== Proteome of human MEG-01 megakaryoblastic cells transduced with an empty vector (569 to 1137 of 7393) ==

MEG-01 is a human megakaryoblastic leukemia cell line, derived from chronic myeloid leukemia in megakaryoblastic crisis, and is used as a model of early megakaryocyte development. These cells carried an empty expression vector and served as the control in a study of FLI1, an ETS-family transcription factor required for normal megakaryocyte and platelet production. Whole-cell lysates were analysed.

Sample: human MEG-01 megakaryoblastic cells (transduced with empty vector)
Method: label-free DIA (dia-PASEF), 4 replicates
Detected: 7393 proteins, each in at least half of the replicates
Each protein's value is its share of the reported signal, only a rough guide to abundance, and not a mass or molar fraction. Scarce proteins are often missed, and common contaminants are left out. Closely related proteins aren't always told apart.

ATP5F1E/ATP5F1EP2: 0.041%; FKBP2: 0.04%; SUPT16H: 0.04%; SNRPF: 0.04%; BUB3: 0.04%; HNRNPF: 0.04%; RAB5C: 0.04%; TSPO: 0.04%; YWHAQ: 0.04%; PSMC1: 0.04%; TMED9: 0.04%; TFAM: 0.04%; PPM1G: 0.04%; STAT5A/STAT5B: 0.04%; DEK: 0.04%; EIF2S1: 0.04%; LSM3: 0.04%; IQGAP1: 0.04%; MTDH: 0.039%; PSMB5: 0.039%; PRPF8: 0.039%; HSD17B11: 0.039%; RHOA: 0.039%.
FSCN1: 0.039%; IMMT: 0.039%; HYOU1: 0.039%; CISD2: 0.038%; CD44: 0.038%; NUDT5: 0.038%; TOP2A: 0.038%; FKBP3: 0.038%; PSMD3: 0.038%; PFKP: 0.038%; LMNA: 0.038%; STRAP: 0.038%; ME2: 0.038%; PSMB3: 0.038%; MYL6: 0.038%; SDHB: 0.038%; RPL37A: 0.038%; RARS1: 0.037%; COPS2: 0.037%; PSMA2: 0.037%; ARPC5: 0.037%; LAMP2: 0.037%; FARSB: 0.037%.
TIMM44: 0.037%; RTN4: 0.037%; SRP9: 0.037%; EIF3K: 0.037%; PSMB1: 0.037%; TPD52L2: 0.037%; NAPA: 0.037%; DDB1: 0.037%; VDAC3: 0.037%; PCNA: 0.037%; SNRPA1: 0.037%; PABPC4: 0.036%; RO60: 0.036%; PSMB4: 0.036%; LUC7L2: 0.036%; SERPINB1: 0.036%; BZW2: 0.036%; EFTUD2: 0.036%; PPT1: 0.036%; DDX18: 0.036%; PGLS: 0.036%; PSMD2: 0.036%; YWHAE: 0.036%.
NDUFV2: 0.036%; HADH: 0.036%; LAP3: 0.036%; RPL36A/RPL36AL: 0.036%; TXNDC5: 0.036%; PPIH: 0.036%; SRSF11: 0.035%; LARS1: 0.035%; COTL1: 0.035%; AHSA1: 0.035%; TPD52: 0.035%; DAZAP1: 0.035%; NIPSNAP3A: 0.035%; RNPS1: 0.035%; TNPO1: 0.035%; NOLC1: 0.035%; EIF3E: 0.035%; PRPS2/PRPS1: 0.035%; EIF4B: 0.035%; ATP5MK: 0.035%; MGST2: 0.035%; HARS1: 0.035%; CTSD: 0.035%.
LMAN1: 0.035%; PSME1: 0.034%; SEPTIN7: 0.034%; PSMC5: 0.034%; TRA2B: 0.034%; GMFG: 0.034%; ESYT1: 0.034%; ARPC5L: 0.034%; CAPN1: 0.034%; MYL4: 0.034%; RPN2: 0.034%; LYPLA1: 0.034%; CORO1C: 0.034%; PSMD12: 0.034%; HPRT1: 0.034%; AP2A1: 0.034%; CAB39: 0.034%; EIF3M: 0.033%; PSMD13: 0.033%; CCDC47: 0.033%; STOM: 0.033%; UFM1: 0.033%; DNM2: 0.033%.
TUBB6: 0.033%; RPA1: 0.033%; RBM39: 0.033%; UQCRB: 0.033%; CDK1: 0.033%; TMX1: 0.033%; PCMT1: 0.033%; EIF1AY/EIF1AX: 0.033%; ACADM: 0.033%; TARS1: 0.033%; HEATR1: 0.033%; CLTA: 0.033%; ATAD3B/ATAD3A: 0.033%; SF3A3: 0.033%; EIF2S2: 0.033%; ARPC1B: 0.033%; ALDH18A1: 0.032%; CHD4: 0.032%; SUMO1: 0.032%; MRTO4: 0.032%; GMPR: 0.032%; EIF4E: 0.032%; EMG1: 0.032%.
FAM162A: 0.032%; FEN1: 0.032%; GLUD1/GLUD2: 0.032%; ABCF1: 0.032%; COX6C: 0.032%; SAE1: 0.032%; MYBBP1A: 0.032%; PSPC1: 0.032%; BAX: 0.031%; MRPS34: 0.031%; UBE2V2: 0.031%; ASNS: 0.031%; IPO7: 0.031%; CYB5B: 0.031%; DECR1: 0.031%; AARS1: 0.031%; ZNRD2: 0.031%; BOLA2: 0.031%; SRSF10: 0.031%; PSMD7: 0.031%; LETM1: 0.031%; MCM6: 0.031%; RAC3: 0.031%.
LARP1: 0.031%; SSR4: 0.031%; EPRS1: 0.031%; SSR1: 0.031%; RBM8A: 0.031%; ATP1A1: 0.031%; GLS: 0.031%; TMSB4X: 0.031%; EIF4G1: 0.031%; NOP56: 0.03%; ME1: 0.03%; DAD1: 0.03%; RTCB: 0.03%; PEPD: 0.03%; H2AC21: 0.03%; COX6B1: 0.03%; NDUFA4: 0.03%; TBL3: 0.03%; DBN1: 0.03%; CYC1: 0.03%; TOP1: 0.03%; HPDL: 0.03%; ADSS2: 0.03%.
GSTM3: 0.03%; DLAT: 0.03%; NPEPPS: 0.03%; ARPC3: 0.03%; CAT: 0.03%; TMX3: 0.03%; SEC13: 0.03%; NDUFS3: 0.03%; USP14: 0.03%; THRAP3: 0.03%; PSMA3: 0.029%; NDUFS8: 0.029%; PPME1: 0.029%; CTSB: 0.029%; TMEM33: 0.029%; MTA2: 0.029%; ATAD3A: 0.029%; XPO1: 0.029%; SNRNP200: 0.029%; PPP1CC/PPP1CA/PPP1CB: 0.029%; DCTPP1: 0.029%; NANS: 0.029%; QARS1: 0.029%.
EIF3F: 0.029%; G6PD: 0.029%; OXSR1: 0.029%; TOMM70: 0.029%; GFPT1: 0.029%; LRRC47: 0.029%; ZNF207: 0.029%; SEC61B: 0.029%; IER3IP1: 0.029%; SULT1A1/SULT1A2: 0.029%; ABCE1: 0.029%; UQCRC2: 0.028%; ARL2: 0.028%; GNL3: 0.028%; UBXN1: 0.028%; PFDN5: 0.028%; SETD1A: 0.028%; STT3A: 0.028%; DDX17: 0.028%; VMA21: 0.028%; LMAN2: 0.028%; PSMC4: 0.028%; VARS1: 0.028%.
CARM1: 0.028%; SEC11A: 0.028%; BCCIP: 0.028%; GLRX3: 0.028%; TMSB10: 0.028%; GNAI3: 0.028%; FDPS: 0.028%; BAG2: 0.028%; H1-2: 0.028%; CAPZA2: 0.028%; ARL6IP5: 0.028%; HK1: 0.028%; PFAS: 0.028%; NSF: 0.027%; ELOC: 0.027%; UCHL3: 0.027%; IGF2BP3: 0.027%; PHYKPL: 0.027%; ATP5MJ: 0.027%; EIF4G2: 0.027%; USP5: 0.027%; LAMP1: 0.027%; SMAP2: 0.027%.
ECI2: 0.027%; RHOG: 0.027%; DRG1: 0.027%; TUBB3/TUBB6: 0.027%; CTPS1: 0.027%; NAP1L4: 0.027%; SAFB: 0.027%; CCAR2: 0.027%; PTPRC: 0.027%; NAMPT: 0.027%; SEC61G: 0.027%; EIF3H: 0.027%; SNRPD1: 0.027%; GFUS: 0.027%; VTA1: 0.027%; AIMP2: 0.027%; ASAH1: 0.027%; MRPS23: 0.027%; RAB11B: 0.026%; AIMP1: 0.026%; PRXL2A: 0.026%; HGS: 0.026%; FH: 0.026%.
RAB6B: 0.026%; RBM14: 0.026%; SF1: 0.026%; PYCR1: 0.026%; CTSC: 0.026%; PTPN1: 0.026%; SRRM2: 0.026%; ARL8A/ARL8B: 0.026%; NDUFA9: 0.026%; CD47: 0.026%; DDX46: 0.026%; MT-ATP8: 0.026%; RAB2A/RAB2B: 0.026%; ACAT2: 0.026%; ASMTL: 0.026%; USP11: 0.026%; CISD1: 0.026%; NSUN2: 0.025%; COPZ1: 0.025%; SMAP1: 0.025%; EIF3G: 0.025%; IPO4: 0.025%; ZRANB2: 0.025%.
NEDD8: 0.025%; COPA: 0.025%; RPA3: 0.025%; UPF1: 0.025%; NCAPG: 0.025%; PSMD8: 0.025%; PSMD1: 0.025%; GCDH: 0.025%; PRMT5: 0.025%; EIF4H: 0.025%; LSM2: 0.025%; GTPBP4: 0.025%; NUP153: 0.025%; ECHS1: 0.025%; PCYT2: 0.025%; AHNAK: 0.025%; CAPNS1: 0.025%; PDIA4: 0.025%; U2SURP: 0.025%; MAP4: 0.025%; INTS8: 0.025%; CCDC124: 0.025%; PPP1CA: 0.025%.
SEH1L: 0.025%; TCEA1: 0.025%; CLIC2: 0.025%; TARDBP: 0.025%; YWHAH: 0.025%; STING1: 0.025%; ATP6V1G1: 0.025%; CBX3: 0.025%; ARF6: 0.025%; G3BP2: 0.024%; OXCT1: 0.024%; EXOSC4: 0.024%; PSMD14: 0.024%; ATP6V1A: 0.024%; DHCR7: 0.024%; PPAT: 0.024%; DNAJC8: 0.024%; JPT2: 0.024%; GRAP2: 0.024%; TGFB1: 0.024%; CACYBP: 0.024%; DNAJB1: 0.024%; RBX1: 0.024%.
GRB2: 0.024%; PWP2: 0.024%; SPCS2: 0.024%; TOMM22: 0.024%; PAK1IP1: 0.024%; SAMM50: 0.024%; EIF3D: 0.024%; TRA2A: 0.024%; SEMA7A: 0.024%; RPF2: 0.024%; THUMPD1: 0.024%; NUTF2: 0.024%; DDX3Y: 0.024%; RAB14: 0.024%; PRCP: 0.024%; NAT10: 0.024%; RAB6A: 0.024%; WDR77: 0.023%; ATP5IF1: 0.023%; DYNLL1/DYNLL2: 0.023%; HAT1: 0.023%; CMBL: 0.023%; PPIL1: 0.023%.
NDUFB9: 0.023%; GRWD1: 0.023%; WDR12: 0.023%; EIF3I: 0.023%; PDCD10: 0.023%; ANP32E: 0.023%; RBM4B/RBM4: 0.023%; NDUFA13: 0.023%; PDHX: 0.023%; GNB1: 0.023%; ANXA3: 0.023%; MRPL15: 0.023%; ACIN1: 0.023%; RPA2: 0.023%; PPP3CA: 0.023%; PSMC6: 0.023%; MTAP: 0.023%; YBX3: 0.023%; NSDHL: 0.023%; MYO1G: 0.023%; EPB41L2: 0.023%; RTRAF: 0.023%; MTHFD1L: 0.023%.
PES1: 0.023%; PSMD4: 0.023%; NDUFA8: 0.023%; RRS1: 0.023%; RBM17: 0.023%; ITPA: 0.023%; RALA/RALB: 0.023%; PSMG1: 0.023%; CLPP: 0.023%; WDR43: 0.023%; KYAT3: 0.023%; UNC13D: 0.023%; BCAP31: 0.023%; UCHL5: 0.023%; SAMSN1: 0.023%; PTPA: 0.022%; ECHDC1: 0.022%; CARS1: 0.022%; COX7C: 0.022%; IDH3A: 0.022%; CDC5L: 0.022%; AP1B1: 0.022%; SUZ12: 0.022%.
TRMT10C: 0.022%; TGM2: 0.022%; SRP19: 0.022%; SLC25A24: 0.022%; PGAM5: 0.022%; CLPX: 0.022%; CKAP5: 0.022%; LRRK1: 0.022%; VBP1: 0.022%; CPOX: 0.022%; BAG4: 0.022%; SYPL1: 0.022%; LRRC40: 0.022%; ITGB1: 0.022%; DYNC1H1: 0.022%; TIMM8A: 0.022%; STRBP: 0.022%; IARS2: 0.022%; RAD23B: 0.022%; MTHFD2: 0.022%; RAB35: 0.022%; UGGT1: 0.022%; PDAP1: 0.022%.
SNRPB2: 0.022%; GOT1: 0.022%; SAP18: 0.022%; DYNLRB1: 0.022%; DNM1L: 0.021%; HNRNPH2: 0.021%; CAND1: 0.021%; FLOT1: 0.021%; COPB2: 0.021%; PFDN1: 0.021%; SRP68: 0.021%; GEMIN5: 0.021%; TPR: 0.021%; ABCF2: 0.021%; DERL1: 0.021%; TOP2B: 0.021%; PAK2: 0.021%; DHCR24: 0.021%; RPIA: 0.021%; RALY: 0.021%; GGH: 0.021%; COASY: 0.021%; POLR1C: 0.021%.
NIBAN2: 0.021%; COX6A1: 0.021%; EPB41: 0.021%; DTYMK: 0.021%; CHCHD3: 0.021%; CPT1A: 0.021%; TSFM: 0.021%; TOMM6: 0.021%; CBS: 0.021%; SPCS3: 0.021%; HCLS1: 0.021%; SKP1: 0.021%; NUP54: 0.021%; PFKL: 0.021%; ACTL6A: 0.021%; COLGALT1: 0.021%; MTREX: 0.021%; SLC4A7: 0.021%; BOD1L1: 0.021%; CUL1: 0.02%; PICALM: 0.02%; SF3A1: 0.02%; TUBB2A/TUBB2B: 0.02%.
JPT1: 0.02%; TYMS: 0.02%; ARHGEF1: 0.02%; HDAC2: 0.02%; UBFD1: 0.02%; SMARCA5: 0.02%; ITGA2B: 0.02%; LYPLA2: 0.02%; PDCD6IP: 0.02%; TECR: 0.02%; MPDU1: 0.02%; RBBP7: 0.02%; PMPCA: 0.02%; EHD1: 0.02%; SEC63: 0.02%; AK6: 0.02%; SRSF6: 0.02%; MYH10: 0.02%; SMU1: 0.02%; NHP2: 0.02%; IPO9: 0.02%; NUDCD2: 0.02%; CLUH: 0.02%.
SNCA: 0.02%; AP2B1: 0.02%; NMT1: 0.02%; HSPA14: 0.02%; UBTF: 0.02%; PFDN6: 0.02%; GFM1: 0.02%; NDUFS1: 0.02%; SNRPC: 0.02%; TCERG1: 0.02%; CPSF6: 0.019%; CALU: 0.019%; DNPEP: 0.019%; VPS35: 0.019%; NOC2L: 0.019%; DDX27: 0.019%; LBR: 0.019%; CRKL: 0.019%; SRRT: 0.019%; PLOD3: 0.019%; AIP: 0.019%; IDI1: 0.019%; DLST: 0.019%.
KPNA3: 0.019%; MRPS9: 0.019%; CNBP: 0.019%; BTK: 0.019%; TPP2: 0.019%; PRKCB: 0.019%; ADSL: 0.019%; PRPF40A: 0.019%; SERPINH1: 0.019%; HK2: 0.019%; USP47: 0.019%; PTPN6: 0.019%; TSN: 0.019%; UBE2K: 0.019%; GSTP1: 0.019%; MANF: 0.019%; CHCHD2: 0.019%; PRDX4: 0.019%; ATP2A2: 0.019%; GSPT1/GSPT2: 0.019%; REXO2: 0.019%; ATP6V1E1: 0.019%; ANK1: 0.019%.
DNAJA3: 0.019%; GAR1: 0.019%; AP2S1: 0.019%; RTN1: 0.019%; IMP3: 0.019%; ACTN1: 0.019%; HDAC1: 0.019%; UQCRH: 0.019%; ALDH1B1: 0.019%; RAB32: 0.019%; ABHD14B: 0.019%; SRSF5: 0.019%; PNPO: 0.019%; PDCD6: 0.019%; SLC25A11: 0.019%; SNX2: 0.019%; OSTC: 0.019%.